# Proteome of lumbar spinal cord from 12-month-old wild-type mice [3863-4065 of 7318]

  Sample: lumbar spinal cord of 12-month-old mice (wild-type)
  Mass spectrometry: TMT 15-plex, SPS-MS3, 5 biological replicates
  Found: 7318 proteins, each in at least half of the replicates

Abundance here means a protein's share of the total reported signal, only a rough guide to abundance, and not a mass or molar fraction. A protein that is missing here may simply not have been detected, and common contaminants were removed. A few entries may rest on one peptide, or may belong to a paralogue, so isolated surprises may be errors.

Ly6c1 (Lymphocyte antigen 6C1): 17 ppm; Tmem141 (Transmembrane protein 141): 17 ppm; Entpd3 (Ectonucleoside triphosphate diphosphohydrolase 3): 17 ppm; Efr3a (Protein EFR3 homolog A): 17 ppm; Slc38a1 (Sodium-coupled neutral amino acid symporter 1): 17 ppm; Srpra (Signal recognition particle receptor subunit alpha): 17 ppm; Cnpy3 (Protein canopy homolog 3): 17 ppm; Hdac1 (Histone deacetylase 1): 17 ppm; Plppr3 (Phospholipid phosphatase-related protein type 3): 17 ppm; Heatr5b (HEAT repeat-containing protein 5B): 17 ppm; Ccdc85c (Coiled-coil domain-containing protein 85C): 17 ppm; Tnks1bp1 (182 kDa tankyrase-1-binding protein): 17 ppm; Crym (Ketimine reductase mu-crystallin): 17 ppm; Plekhd1 (Pleckstrin homology domain-containing family D member 1): 17 ppm; Fmo1 (Flavin-containing monooxygenase 1): 17 ppm; Dmxl1 (DmX-like protein 1): 17 ppm; Fbxo3 (F-box only protein 3): 17 ppm; Tmed9 (Transmembrane emp24 domain-containing protein 9): 17 ppm.
Rpa1 (Replication protein A 70 kDa DNA-binding subunit): 17 ppm; Ccdc43 (Coiled-coil domain-containing protein 43): 17 ppm; Crtc1 (CREB-regulated transcription coactivator 1): 17 ppm; Myh4 (Myosin-4): 17 ppm; Rnf40 (E3 ubiquitin-protein ligase BRE1B): 17 ppm; Stk11 (Serine/threonine-protein kinase STK11): 17 ppm; Wbp11 (WW domain-binding protein 11): 17 ppm; Eif2b1 (Translation initiation factor eIF2B subunit alpha): 17 ppm; Fez1 (Fasciculation and elongation protein zeta-1): 16 ppm; Pih1d1 (PIH1 domain-containing protein 1): 16 ppm; R3hcc1 (R3H and coiled-coil domain-containing protein 1): 16 ppm; Ptpn6 (Tyrosine-protein phosphatase non-receptor type 6): 16 ppm; Rit2 (GTP-binding protein Rit2): 16 ppm; Cacng8 (Voltage-dependent calcium channel gamma-8 subunit): 16 ppm; Eif2b2 (Translation initiation factor eIF2B subunit beta): 16 ppm; Nsun2 (RNA cytosine C(5)-methyltransferase NSUN2): 16 ppm; Mtmr6 (Phosphatidylinositol-3,5-bisphosphate 3-phosphatase MTMR6): 16 ppm; Kcnc2 (Voltage-gated potassium channel KCNC2): 16 ppm.
Psen1 (Presenilin-1): 16 ppm; Psmg1 (Proteasome assembly chaperone 1): 16 ppm; F2 (Prothrombin): 16 ppm; Mib2 (E3 ubiquitin-protein ligase MIB2): 16 ppm; Numb (Protein numb homolog): 16 ppm; Erlin1 (Erlin-1): 16 ppm; Ranbp9 (Ran-binding protein 9): 16 ppm; Pars2 (Probable proline--tRNA ligase, mitochondrial): 16 ppm; Nfia (Nuclear factor 1 A-type): 16 ppm; Mrpl28 (Large ribosomal subunit protein bL28m): 16 ppm; Mfsd6 (Major facilitator superfamily domain-containing protein 6): 16 ppm; Snrpd1 (Small nuclear ribonucleoprotein Sm D1): 16 ppm; Pcm1 (Pericentriolar material 1 protein): 16 ppm; Ythdf2 (YTH domain-containing family protein 2): 16 ppm; Pcna (Proliferating cell nuclear antigen): 16 ppm; Spred1 (Sprouty-related, EVH1 domain-containing protein 1): 16 ppm; Slc25a33 (Solute carrier family 25 member 33): 16 ppm; Dgkb (Diacylglycerol kinase beta): 16 ppm.
Tk2 (Thymidine kinase 2, mitochondrial): 16 ppm; Ahsa2 (Activator of 90 kDa heat shock protein ATPase homolog 2): 16 ppm; Abtb3 (Ankyrin repeat- and BTB/POZ domain-containing protein 3): 16 ppm; Per3 (Period circadian protein homolog 3): 16 ppm; Fhit (Bis(5'-adenosyl)-triphosphatase): 16 ppm; Ap3s2 (AP-3 complex subunit sigma-2): 16 ppm; Khdrbs3 (KH domain-containing, RNA-binding, signal transduction-associated protein 3): 16 ppm; Osbpl10 (Oxysterol-binding protein-related protein 10): 16 ppm; Xdh (Xanthine dehydrogenase/oxidase): 16 ppm; Srr (Serine racemase): 16 ppm; Rimoc1 (RAB7A-interacting MON1-CCZ1 complex subunit 1): 16 ppm; Gfod1 (Glucose-fructose oxidoreductase domain-containing protein 1): 16 ppm; Cd34 (Hematopoietic progenitor cell antigen CD34): 16 ppm; Get1 (Guided entry of tail-anchored proteins factor 1): 16 ppm; Cutc (Copper homeostasis protein cutC homolog): 16 ppm; Itih2 (Inter-alpha-trypsin inhibitor heavy chain H2): 16 ppm; Tubb6 (Tubulin beta-6 chain): 16 ppm; Gcc2 (GRIP and coiled-coil domain-containing protein 2): 16 ppm.
Zbtb11 (Zinc finger and BTB domain-containing protein 11): 16 ppm; Gpc5 (Glypican-5): 16 ppm; Rims3 (Regulating synaptic membrane exocytosis protein 3): 16 ppm; Erg28 (Ergosterol biosynthetic protein 28 homolog): 16 ppm; Efhd1 (EF-hand domain-containing protein D1): 16 ppm; Pcsk1n (ProSAAS): 16 ppm; Ralyl (RNA-binding Raly-like protein): 16 ppm; Smc1a (Structural maintenance of chromosomes protein 1A): 16 ppm; Rars2 (Probable arginine--tRNA ligase, mitochondrial): 16 ppm; Prpf40a (Pre-mRNA-processing factor 40 homolog A): 16 ppm; Chd4 (Chromodomain-helicase-DNA-binding protein 4): 16 ppm; Kdm1a (Lysine-specific histone demethylase 1A): 16 ppm; Ptpn1 (Tyrosine-protein phosphatase non-receptor type 1): 16 ppm; Slc27a2 (Long-chain fatty acid transport protein 2): 16 ppm; Cdh11 (Cadherin-11): 16 ppm; Mettl13 (eEF1A lysine and N-terminal methyltransferase): 16 ppm; Nudt14 (Uridine diphosphate glucose pyrophosphatase NUDT14): 16 ppm; Ntmt1 (N-terminal Xaa-Pro-Lys N-methyltransferase 1): 16 ppm.
Gpn1 (GPN-loop GTPase 1): 16 ppm; Hddc2 (5'-deoxynucleotidase HDDC2): 16 ppm; Ctsf (Cathepsin F): 16 ppm; Camk1 (Calcium/calmodulin-dependent protein kinase type 1): 16 ppm; Tbc1d10a (TBC1 domain family member 10A): 16 ppm; Pex11b (Peroxisomal membrane protein 11B): 16 ppm; Wdr44 (WD repeat-containing protein 44): 16 ppm; Clcn4 (H(+)/Cl(-) exchange transporter 4): 16 ppm; Amdhd2 (N-acetylglucosamine-6-phosphate deacetylase): 16 ppm; Slc25a14 (Brain mitochondrial carrier protein 1): 16 ppm; Calcoco1 (Calcium-binding and coiled-coil domain-containing protein 1): 16 ppm; Pld1 (Phospholipase D1): 16 ppm; Lman2l (VIP36-like protein): 16 ppm; Usp19 (Ubiquitin carboxyl-terminal hydrolase 19): 16 ppm; Rps29 (Small ribosomal subunit protein uS14): 16 ppm; Phldb2 (Pleckstrin homology-like domain family B member 2): 16 ppm; Snx9 (Sorting nexin-9): 16 ppm; Zer1 (Protein zer-1 homolog): 16 ppm.
Gatb (Glutamyl-tRNA(Gln) amidotransferase subunit B, mitochondrial): 16 ppm; Pals1 (Protein PALS1): 16 ppm; Pqbp1 (Polyglutamine-binding protein 1): 16 ppm; Slc25a40 (Mitochondrial glutathione transporter SLC25A40): 16 ppm; Smarcd1 (SWI/SNF-related matrix-associated actin-dependent regulator of chromatin subfamily D member 1): 16 ppm; Pik3r1 (Phosphatidylinositol 3-kinase regulatory subunit alpha): 16 ppm; Shtn1 (Shootin-1): 16 ppm; Tmem63a (Mechanosensitive cation channel TMEM63A): 16 ppm; Spryd7 (SPRY domain-containing protein 7): 15 ppm; Commd1 (COMM domain-containing protein 1): 15 ppm; Tm9sf4 (Transmembrane 9 superfamily member 4): 15 ppm; Cdc42ep2 (Cdc42 effector protein 2): 15 ppm; Ccdc50 (Coiled-coil domain-containing protein 50): 15 ppm; Gfra1 (GDNF family receptor alpha-1): 15 ppm; Mrps2 (Small ribosomal subunit protein uS2m): 15 ppm; Pde2a (cGMP-dependent 3',5'-cyclic phosphodiesterase): 15 ppm; Trip12 (E3 ubiquitin-protein ligase TRIP12): 15 ppm; Gabrb3 (Gamma-aminobutyric acid receptor subunit beta-3): 15 ppm.
Bad (Bcl2-associated agonist of cell death): 15 ppm; Fry (Protein furry homolog): 15 ppm; Uprt (Uracil phosphoribosyltransferase homolog): 15 ppm; Hspa14 (Heat shock 70 kDa protein 14): 15 ppm; Tbl2 (Transducin beta-like protein 2): 15 ppm; Timmdc1 (Complex I assembly factor TIMMDC1, mitochondrial): 15 ppm; Cyp20a1 (Cytochrome P450 20A1): 15 ppm; Cfdp1 (Craniofacial development protein 1): 15 ppm; Rnps1 (RNA-binding protein with serine-rich domain 1): 15 ppm; Amt (Aminomethyltransferase, mitochondrial): 15 ppm; Itgb2 (Integrin beta-2): 15 ppm; Raf1 (RAF proto-oncogene serine/threonine-protein kinase): 15 ppm; Hrg (Histidine-rich glycoprotein): 15 ppm; Rbbp7 (Histone-binding protein RBBP7): 15 ppm; P03987 (Ig gamma-3 chain C region): 15 ppm; Scd2 (Stearoyl-CoA desaturase 2): 15 ppm; Amacr (Alpha-methylacyl-CoA racemase): 15 ppm; Abca1 (Phospholipid-transporting ATPase ABCA1): 15 ppm.
Zfand1 (AN1-type zinc finger protein 1): 15 ppm; Gpaa1 (GPI-anchor transamidase component GPAA1): 15 ppm; Atp8a2 (Phospholipid-transporting ATPase IB): 15 ppm; Snx17 (Sorting nexin-17): 15 ppm; Jph3 (Junctophilin-3): 15 ppm; Supv3l1 (ATP-dependent RNA helicase SUPV3L1, mitochondrial): 15 ppm; Snx15 (Sorting nexin-15): 15 ppm; Timm22 (Mitochondrial import inner membrane translocase subunit Tim22): 15 ppm; Ubxn2b (UBX domain-containing protein 2B): 15 ppm; Bag2 (BAG family molecular chaperone regulator 2): 15 ppm; Cabp1 (Calcium-binding protein 1): 15 ppm; Afg1l (AFG1-like ATPase): 15 ppm; Ntrk3 (NT-3 growth factor receptor): 15 ppm; Mrpl15 (Large ribosomal subunit protein uL15m): 15 ppm; Mrpl48 (Large ribosomal subunit protein mL48): 15 ppm; Fam241b (Protein FAM241B): 15 ppm; Gas7 (Growth arrest-specific protein 7): 15 ppm; Anks1b (Ankyrin repeat and sterile alpha motif domain-containing protein 1B): 15 ppm.
Irgm1 (Immunity-related GTPase family M protein 1): 15 ppm; Syvn1 (E3 ubiquitin-protein ligase synoviolin): 15 ppm; Znf706 (Zinc finger protein 706): 15 ppm; Nrxn2 (Neurexin-2): 15 ppm; Slc25a19 (Mitochondrial thiamine pyrophosphate carrier): 15 ppm; Wdr91 (WD repeat-containing protein 91): 15 ppm; Dnajc10 (DnaJ homolog subfamily C member 10): 15 ppm; Stum (Protein stum homolog): 15 ppm; H2-Q10 (H-2 class I histocompatibility antigen, Q10 alpha chain): 15 ppm; Lrrc75a (Leucine-rich repeat-containing protein 75A): 15 ppm; Sphk2 (Sphingosine kinase 2): 15 ppm; Ripor1 (Rho family-interacting cell polarization regulator 1): 15 ppm; S100a4 (Protein S100-A4): 15 ppm; Msmo1 (Methylsterol monooxygenase 1): 15 ppm; Usp4 (Ubiquitin carboxyl-terminal hydrolase 4): 15 ppm; Pts (6-pyruvoyl tetrahydrobiopterin synthase): 15 ppm; Borcs5 (BLOC-1-related complex subunit 5): 15 ppm; Usp24 (Ubiquitin carboxyl-terminal hydrolase 24): 15 ppm.
Pdk1 ([Pyruvate dehydrogenase (acetyl-transferring)] kinase isozyme 1, mitochondrial): 15 ppm; Matn4 (Matrilin-4): 15 ppm; Pde4d (3',5'-cyclic-AMP phosphodiesterase 4D): 15 ppm; Nup155 (Nuclear pore complex protein Nup155): 15 ppm; Chrm2 (Muscarinic acetylcholine receptor M2): 15 ppm; Dock5 (Dedicator of cytokinesis protein 5): 15 ppm; Aup1 (Lipid droplet-regulating VLDL assembly factor AUP1): 15 ppm; Porcn (Protein-serine O-palmitoleoyltransferase porcupine): 15 ppm; Cr1l (Complement component receptor 1-like protein): 15 ppm; Bnip3 (BCL2/adenovirus E1B 19 kDa protein-interacting protein 3): 15 ppm; Fads1 (Acyl-CoA (8-3)-desaturase): 15 ppm; Pip5k1a (Phosphatidylinositol 4-phosphate 5-kinase type-1 alpha): 15 ppm; Zzef1 (Zinc finger ZZ-type and EF-hand domain-containing protein 1): 15 ppm; Trpv2 (Transient receptor potential cation channel subfamily V member 2): 15 ppm; Lss (Lanosterol synthase): 15 ppm; Rmnd1 (Required for meiotic nuclear division protein 1 homolog): 15 ppm; Btbd8 (BTB/POZ domain-containing protein 8): 15 ppm; Tmcc3 (Transmembrane and coiled-coil domain protein 3): 15 ppm.
D3Ertd751e (UPF0462 protein C4orf33 homolog): 15 ppm; Wnk2 (Serine/threonine-protein kinase WNK2): 15 ppm; Htra4 (Serine protease HTRA4): 15 ppm; Gabbr1 (Gamma-aminobutyric acid type B receptor subunit 1): 15 ppm; Gopc (Golgi-associated PDZ and coiled-coil motif-containing protein): 15 ppm.